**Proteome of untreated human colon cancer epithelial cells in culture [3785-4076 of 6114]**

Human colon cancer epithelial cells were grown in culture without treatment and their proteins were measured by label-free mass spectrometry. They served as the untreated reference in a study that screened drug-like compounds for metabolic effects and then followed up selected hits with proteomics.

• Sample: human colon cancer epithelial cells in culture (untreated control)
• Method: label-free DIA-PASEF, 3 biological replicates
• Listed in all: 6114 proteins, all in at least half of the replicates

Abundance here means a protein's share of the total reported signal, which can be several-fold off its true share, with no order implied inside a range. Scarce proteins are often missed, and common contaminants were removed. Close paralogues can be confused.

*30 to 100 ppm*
Armadillo repeat-containing X-linked protein 3 (ARMCX3); Eukaryotic translation initiation factor 4E transporter (EIF4ENIF1); Epidermal growth factor receptor substrate 15 (EPS15); Microtubule-associated tumor suppressor 1 (MTUS1).

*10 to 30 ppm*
AP2-associated protein kinase 1 (AAK1); Medium-chain acyl-CoA ligase ACSF2, mitochondrial (ACSF2); Protein argonaute-1 (AGO1); Transcription factor Gibbin (AHDC1); Anaphase-promoting complex subunit 5 (ANAPC5); Rabankyrin-5 (ANKFY1); Ankyrin repeat and MYND domain-containing protein 2 (ANKMY2); AT-rich interactive domain-containing protein 1B (ARID1B); AT-rich interactive domain-containing protein 4B (ARID4B); E3 ubiquitin-protein ligase ARIH2 (ARIH2); Armadillo repeat-containing protein 8 (ARMC8); Arpin (ARPIN); Acid ceramidase (ASAH1); Ubiquitin-like modifier-activating enzyme ATG7 (ATG7); V-type proton ATPase subunit D (ATP6V1D); Transcriptional regulator ATRX (ATRX); Aurora kinase A (AURKA); Bublin coiled-coil protein (BBLN); Mitochondrial chaperone BCS1 (BCS1L); Serine hydrolase BPHL (BPHL); Bromodomain-containing protein 7 (BRD7); UPF0449 protein C19orf25 (C19orf25); Carbonic anhydrase 13 (CA13); CDK2-associated and cullin domain-containing protein 1 (CACUL1); G1/S-specific cyclin-D1 (CCND1); Membrane cofactor protein (CD46).
Cell division control protein 6 homolog (CDC6); Cell division cycle-associated protein 2 (CDCA2); Cell division cycle-associated protein 4 (CDCA4); Cell division cycle-associated 7-like protein (CDCA7L); Cerebellar degeneration-related protein 2 (CDR2); CGG triplet repeat-binding protein 1 (CGGBP1); Chitinase domain-containing protein 1 (CHID1); Charged multivesicular body protein 2b (CHMP2B); Cytosolic iron-sulfur assembly component 3 (CIAO3); Calcium and integrin-binding protein 1 (CIB1); Cyclin-dependent kinase 2-interacting protein (CINP); CLIP-associating protein 1 (CLASP1); CLIP-associating protein 2 (CLASP2); Putative lipid scramblase CLPTM1 (CLPTM1); COX assembly mitochondrial protein 2 homolog (CMC2); CCR4-NOT transcription complex subunit 11 (CNOT11); Conserved oligomeric Golgi complex subunit 4 (COG4); Conserved oligomeric Golgi complex subunit 8 (COG8); Atypical kinase COQ8A, mitochondrial (COQ8A); Ubiquinone biosynthesis protein COQ9, mitochondrial (COQ9); Serine/threonine-protein phosphatase CPPED1 (CPPED1); Protein disulfide isomerase CRELD2 (CRELD2); Cartilage-associated protein (CRTAP); CREB-regulated transcription coactivator 2 (CRTC2); Casein kinase I isoform gamma-1 (CSNK1G1); CTTNBP2 N-terminal-like protein (CTTNBP2NL).
Pre-mRNA-splicing factor CWC25 homolog (CWC25); Cytohesin-1 (CYTH1); DCN1-like protein 3 (DCUN1D3); ATP-dependent RNA helicase DDX51 (DDX51); DENN domain-containing protein 10 (DENND10); Dehydrogenase/reductase SDR family member 1 (DHRS1); ATP-dependent RNA helicase DHX29 (DHX29); ATP-dependent RNA helicase DHX33 (DHX33); Putative ATP-dependent RNA helicase DHX57 (DHX57); ATP-dependent RNA helicase DHX8 (DHX8); DnaJ homolog subfamily C member 17 (DNAJC17); DNL-type zinc finger protein (DNLZ); Docking protein 1 (DOK1); 2-(3-amino-3-carboxypropyl)histidine synthase subunit 1 (DPH1); Dr1-associated corepressor (DRAP1); Erythroid differentiation-related factor 1 (EDRF1); Selenocysteine-specific elongation factor (EEFSEC); EH domain-binding protein 1 (EHBP1); ELKS/Rab6-interacting/CAST family member 1 (ERC1); DNA excision repair protein ERCC-1 (ERCC1); DNA repair endonuclease XPF (ERCC4); Glutamate-rich protein 5 (ERICH5); Soluble lamin-associated protein of 75 kDa (FAM169A); Protein FAM83G (FAM83G); F-box only protein 11 (FBXO11); F-box only protein 3 (FBXO3).
Tyrosine-protein kinase Fer (FER); Four and a half LIM domains protein 1 (FHL1); FH1/FH2 domain-containing protein 1 (FHOD1); Fragile X messenger ribonucleoprotein 1 (FMR1); Forkhead box protein J3 (FOXJ3); Forkhead box protein K1 (FOXK1); FAD-dependent oxidoreductase domain-containing protein 1 (FOXRED1); Folylpolyglutamate synthase, mitochondrial (FPGS); Protein FRA10AC1 (FRA10AC1); Extracellular matrix organizing protein FRAS1 (FRAS1); tRNA (cytidine(32)/guanosine(34)-2'-O)-methyltransferase (FTSJ1); FYVE and coiled-coil domain-containing protein 1 (FYCO1); GA-binding protein alpha chain (GABPA); N-acetylgalactosamine kinase (GALK2); Grancalcin (GCA); Glomulin (GLMN); Golgin subfamily B member 1 (GOLGB1); G protein-regulated inducer of neurite outgrowth 1 (GPRIN1); Glycogen synthase kinase-3 beta (GSK3B); General transcription factor 3C polypeptide 2 (GTF3C2); GTP-binding protein 10 (GTPBP10); Beta-glucuronidase (GUSB); Beta-hexosaminidase subunit alpha (HEXA); Heat shock 70 kDa protein 12A (HSPA12A); Isocitrate dehydrogenase [NAD] subunit gamma, mitochondrial (IDH3G); Interferon-induced protein with tetratricopeptide repeats 5 (IFIT5).
Insulin-like growth factor-binding protein 2 (IGFBP2); Protein IMPACT (IMPACT); Inner centromere protein (INCENP); Iron-sulfur cluster assembly 2 homolog, mitochondrial (ISCA2); Katanin p60 ATPase-containing subunit A1 (KATNA1); E3 ubiquitin-protein ligase KCMF1 (KCMF1); BTB/POZ domain-containing protein KCTD5 (KCTD5); KH domain-containing, RNA-binding, signal transduction-associated protein 3 (KHDRBS3); Kinesin-like protein KIF3B (KIF3B); Kelch-like protein 7 (KLHL7); Leucine-rich repeat-containing protein 20 (LRRC20); Leucine-rich repeat-containing protein 57 (LRRC57); LysM and putative peptidoglycan-binding domain-containing protein 2 (LYSMD2); Amine oxidase [flavin-containing] A (MAOA); Microtubule-associated protein 2 (MAP2); MAP/microtubule affinity-regulating kinase 3 (MARK3); MAU2 chromatid cohesion factor homolog (MAU2); Methyl-CpG-binding domain protein 1 (MBD1); Acyl-coenzyme A thioesterase MBLAC2 (MBLAC2); Protein Mdm4 (MDM4); Magnesium-dependent phosphatase 1 (MDP1); Male-enhanced antigen 1 (MEA1); Mediator of RNA polymerase II transcription subunit 1 (MED1); Mediator of RNA polymerase II transcription subunit 10 (MED10); Mediator of RNA polymerase II transcription subunit 16 (MED16); Mediator of RNA polymerase II transcription subunit 22 (MED22).
Mediator of RNA polymerase II transcription subunit 23 (MED23); Ribosome assembly protein METTL17, mitochondrial (METTL17); tRNA N(3)-cytidine methyltransferase METTL2B (METTL2B); Mitochondrial fission factor (MFF); Mitofusin-2 (MFN2); Mid1-interacting protein 1 (MID1IP1); Ubiquitin carboxyl-terminal hydrolase MINDY-3 (MINDY3); Protein MIS12 homolog (MIS12); Muskelin (MKLN1); Protein ENL (MLLT1); Meiotic nuclear division protein 1 homolog (MND1); Adenylyltransferase and sulfurtransferase MOCS3 (MOCS3); Mitochondrial pyruvate carrier 2 (MPC2); rRNA methyltransferase 2, mitochondrial (MRM2); Large ribosomal subunit protein uL30m (MRPL30); Large ribosomal subunit protein mL53 (MRPL53); Small ribosomal subunit protein uS17m (MRPS17); Small ribosomal subunit protein uS3m (MRPS24); Translation initiation factor IF-2, mitochondrial (MTIF2); Phosphatidylinositol-3,5-bisphosphate 3-phosphatase MTMR6 (MTMR6); 5-taurinomethyluridine-[tRNA] synthase subunit MTO1, mitochondrial (MTO1); Serine/threonine-protein kinase mTOR (MTOR); Multivesicular body subunit 12A (MVB12A); E3 ubiquitin-protein ligase MYCBP2 (MYCBP2); NEDD4-binding protein 2 (N4BP2); N-alpha-acetyltransferase 40 (NAA40).
NGFI-A-binding protein 2 (NAB2); Glutamine-dependent NAD(+) synthetase (NADSYN1); Neuronal calcium sensor 1 (NCS1); NF-kappa-B inhibitor-interacting Ras-like protein 1 (NKIRAS1); Nucleolar protein 12 (NOL12); Nuclear speckle splicing regulatory protein 1 (NSRP1); Endonuclease III-like protein 1 (NTHL1); NEDD8 ultimate buster 1 (NUB1); Origin recognition complex subunit 6 (ORC6); Mitochondrial inner membrane protein OXA1L (OXA1L); Prolyl 4-hydroxylase subunit alpha-2 (P4HA2); Transmembrane prolyl 4-hydroxylase (P4HTM); Pantothenate kinase 2, mitochondrial (PANK2); Probable proline--tRNA ligase, mitochondrial (PARS2); Pyruvate carboxylase, mitochondrial (PC); Peptide deformylase, mitochondrial (PDF); PDZ domain-containing protein 8 (PDZD8); 6-phosphofructo-2-kinase/fructose-2,6-bisphosphatase 3 (PFKFB3); PHD finger protein 3 (PHF3); PHD finger protein 6 (PHF6); Progesterone-induced-blocking factor 1 (PIBF1); E3 ubiquitin-protein ligase Praja-2 (PJA2); 1-phosphatidylinositol 4,5-bisphosphate phosphodiesterase gamma-2 (PLCG2); Podocalyxin (PODXL); DNA-directed RNA polymerase I subunit RPA43 (POLR1F); Protein phosphatase 1 regulatory subunit 12B (PPP1R12B).
Protein phosphatase inhibitor 2 (PPP1R2); Serine/threonine-protein phosphatase 4 regulatory subunit 3B (PPP4R3B); 5'-AMP-activated protein kinase subunit beta-1 (PRKAB1); Serine/threonine-protein kinase D2 (PRKD2); Phosphatidylglycerophosphatase and protein-tyrosine phosphatase 1 (PTPMT1); Putative peptidyl-tRNA hydrolase PTRHD1 (PTRHD1); Securin (PTTG1); Sulfhydryl oxidase 2 (QSOX2); Ras-related protein Rab-22A (RAB22A); Ras-related protein Rab-23 (RAB23); Ras-related protein Rab-7L1 (RAB29); Ras-related protein Rab-35 (RAB35); Guanine nucleotide exchange factor for Rab-3A (RAB3IL1); Rab GTPase-activating protein 1 (RABGAP1); Rab5 GDP/GTP exchange factor (RABGEF1); Ran-binding protein 10 (RANBP10); Rap1 GTPase-activating protein 1 (RAP1GAP); Ribonucleoprotein PTB-binding 2 (RAVER2); Roquin-2 (RC3H2); RCC1-like G exchanging factor-like protein (RCC1L); Receptor expression-enhancing protein 6 (REEP6); Ras and Rab interactor 1 (RIN1); RNA ligase 1 (RLIG1); E3 ubiquitin-protein transferase RMND5A (RMND5A); E3 ubiquitin-protein ligase RNF220 (RNF220); Pseudouridylate synthase RPUSD2 (RPUSD2).
Ribosomal RNA-processing protein 8 (RRP8); Runt-related transcription factor 1 (RUNX1); RWD domain-containing protein 1 (RWDD1); Sterile alpha motif domain-containing protein 1 (SAMD1); Spindle assembly abnormal protein 6 homolog (SASS6); Protein SCAF11 (SCAF11); Secretory carrier-associated membrane protein 1 (SCAMP1); Sec1 family domain-containing protein 2 (SCFD2); Syndecan-1 (SDC1); Protein transport protein Sec24A (SEC24A); SAGA-associated factor 29 (SGF29); Endophilin-B2 (SH3GLB2); Nucleotide exchange factor SIL1 (SIL1); NAD-dependent protein deacetylase sirtuin-1 (SIRT1); Ski oncogene (SKI); Mothers against decapentaplegic homolog 4 (SMAD4); SWI/SNF-related matrix-associated actin-dependent regulator of chromatin subfamily A member 1 (SMARCA1); Small integral membrane protein 12 (SMIM12); Histone-lysine N-methyltransferase SMYD3 (SMYD3); Alpha-synuclein (SNCA); Transcription factor Sp3 (SP3); Sperm-associated antigen 5 (SPAG5); SRSF protein kinase 2 (SRPK2); Serine/arginine-rich splicing factor 8 (SRSF8); Protein phosphatase Slingshot homolog 3 (SSH3); Serine/threonine-protein kinase 10 (STK10).
Serine/threonine-protein kinase 25 (STK25); Spermatid perinuclear RNA-binding protein (STRBP); Syntaxin-12 (STX12); SURP and G-patch domain-containing protein 2 (SUGP2); Synaptotagmin-1 (SYT1); Transcription initiation factor TFIID subunit 9 (TAF9); F-box-like/WD repeat-containing protein TBL1X (TBL1X); TRPM8 channel-associated factor 1 (TCAF1); Transcription factor AP-4 (TFAP4); Trimethylguanosine synthase (TGS1); Peroxynitrite isomerase THAP4 (THAP4); Cytotoxic granule associated RNA binding protein TIA1 (TIA1); Protein timeless homolog (TIMELESS); Mitochondrial import inner membrane translocase subunit Tim8 B (TIMM8B); Transducin-like enhancer protein 3 (TLE3); Voltage-gated monoatomic cation channel TMEM109 (TMEM109); Transmembrane protein 214 (TMEM214); TRAF2 and NCK-interacting protein kinase (TNIK); Tensin-4 (TNS4); E3 ubiquitin-protein ligase TRIM11 (TRIM11); Zinc finger protein RFP (TRIM27); E3 ubiquitin-protein ligase TRIM47 (TRIM47); tRNA (guanine(10)-N(2))-methyltransferase TRMT11 (TRMT11); tRNA-splicing endonuclease subunit Sen2 (TSEN2); Tetratricopeptide repeat protein 5 (TTC5); Gamma-tubulin complex component 2 (TUBGCP2).
Terminal uridylyltransferase 7 (TUT7); Ubiquitin-conjugating enzyme E2 J1 (UBE2J1); E3 ubiquitin-protein ligase UBR5 (UBR5); 2-hydroxyacylsphingosine 1-beta-galactosyltransferase (UGT8); E3 ubiquitin-protein ligase UHRF2 (UHRF2); Protein unc-119 homolog A (UNC119); Ubiquitin carboxyl-terminal hydrolase 28 (USP28); rRNA-processing protein UTP23 homolog (UTP23); Protein virilizer homolog (VIRMA); Vacuolar ATPase assembly protein VMA22 (VMA22); Vacuolar protein sorting-associated protein 18 homolog (VPS18); Vacuolar protein sorting-associated protein 37A (VPS37A); Vacuolar protein sorting-associated protein 37C (VPS37C); Serine/threonine-protein kinase VRK2 (VRK2); WD repeat and FYVE domain-containing protein 1 (WDFY1); WD repeat-containing protein 41 (WDR41); Wolframin (WFS1); YTH domain-containing protein 1 (YTHDC1); Zinc finger CCCH domain-containing protein 8 (ZC3H8); Zinc finger CCHC domain-containing protein 17 (ZCCHC17); Zinc finger CCHC domain-containing protein 3 (ZCCHC3); Zinc finger matrin-type protein 2 (ZMAT2); Zinc finger protein 185 (ZNF185); Zinc finger protein 280C (ZNF280C); Zinc finger protein 281 (ZNF281); Zinc finger protein 385A (ZNF385A).
Zinc finger protein 574 (ZNF574); Zinc-regulated GTPase metalloprotein activator 1C (ZNG1C).